== Gallus gallus Aa_trans domain-containing protein (SLC38A10) [E1BTM6] ==

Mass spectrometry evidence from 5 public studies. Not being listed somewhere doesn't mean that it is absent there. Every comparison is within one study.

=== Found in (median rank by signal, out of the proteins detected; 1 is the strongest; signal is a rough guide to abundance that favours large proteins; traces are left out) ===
* embryonic fibroblasts | rank 1500 of 2300 (1 study)
* bursa of Fabricius (Gallus gallus with Reticuloendotheliosis virus) | rank 2900 of 5600 (1 study)
* midbrain | rank 3600 of 5800 (1 study)
* chondrogenic micromass culture | rank 3900 of 5900 (1 study)

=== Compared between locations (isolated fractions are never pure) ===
* Gallus gallus embryo cells; migrasomes (collagen) vs cell body: 2.8x higher (n=3)
* Gallus gallus embryo cells; migrasomes (trypsin) vs cell body: 2.1x higher (n=2)